Electron transfer flavoprotein-ubiquinone oxidoreductase, mitochondrial (let-721), Caenorhabditis elegans

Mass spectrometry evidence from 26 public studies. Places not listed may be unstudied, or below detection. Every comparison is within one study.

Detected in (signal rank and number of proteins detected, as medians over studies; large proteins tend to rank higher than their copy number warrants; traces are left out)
  dauer larva	rank 390 of 3100 (1 study)
  intestine	rank 460 of 2100 (1 study)
  whole organism	rank 830 of 4100 (6 studies, 650 to 1800)
  larva	rank 760 of 3300 (1 study)
  gravid adult	rank 850 of 3400 (1 study)
  whole animal	rank 1100 of 5000 (3 studies, 690 to 1200)
  young adult	rank 1100 of 4900 (3 studies, 730 to 1500)
  whole body	rank 1200 of 5100 (7 studies, 450 to 2300)
  L4 larva	rank 1100 of 3800 (2 studies, 1000 to 1100)
  adult worm	rank 1200 of 2100 (1 study)
  gonad	rank 1600 of 2500 (1 study)

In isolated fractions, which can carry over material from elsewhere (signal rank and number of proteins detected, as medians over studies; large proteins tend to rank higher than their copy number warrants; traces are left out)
  whole animal, polysomes	rank 360 of 2900 (1 study)
  whole animal, insoluble fraction	rank 720 of 3900 (1 study)
  whole-animal lysate, insoluble fraction	rank 600 of 2700 (1 study)
  L4 larva, mitochondria	rank 1100 of 5900 (1 study)
  whole-animal lysate, soluble fraction	rank 1000 of 4000 (1 study)

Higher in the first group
  adult day 5 vs adult day 1 — single whole adult Caenorhabditis elegans worms — 1.7-fold (n=11)

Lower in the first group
  L3 larvae (exiting dauer) vs dauer larvae — whole daf-2(e1370) mutant Caenorhabditis elegans larvae — 2.8-fold (n=3)
  day 6 vs day 0, wild type — insoluble protein aggregates from Caenorhabditis elegans — 1.5-fold (n=3)
  added Sip1 vs no added chaperone — soluble fraction of lysate from non-synchronized hsp-17 deletion Caenorhabditis elegans heated at 37 °C — 1.9-fold (n=4)

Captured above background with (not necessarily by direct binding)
  Sip1 pull-down vs pre-immune serum control, at 20 °C — antiserum co-immunoprecipitations from lysate of mixed-stage Caenorhabditis elegans worms — 3.9-fold (n=3)
  Hsp16.2 pull-down vs pre-immune serum control, at 20 °C — antiserum co-immunoprecipitations from lysate of mixed-stage Caenorhabditis elegans worms — 5.3-fold (n=3)
  Sip1 pull-down vs pre-immune serum control, at 37 °C — antiserum co-immunoprecipitations from lysate of mixed-stage Caenorhabditis elegans worms — 2.9-fold (n=3)
  Hsp16.2 pull-down vs pre-immune serum control, at 37 °C — antiserum co-immunoprecipitations from lysate of mixed-stage Caenorhabditis elegans worms — 3.7-fold (n=3)

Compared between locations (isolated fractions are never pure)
  gonad vs intestine, single-worm tissue — Caenorhabditis elegans — 12-fold lower (n=6)
  gonad vs intestine, tissue pooled from five worms — Caenorhabditis elegans — 5.7-fold lower (n=4)
  gonad vs intestine — Caenorhabditis elegans — 6.2-fold lower (n=3)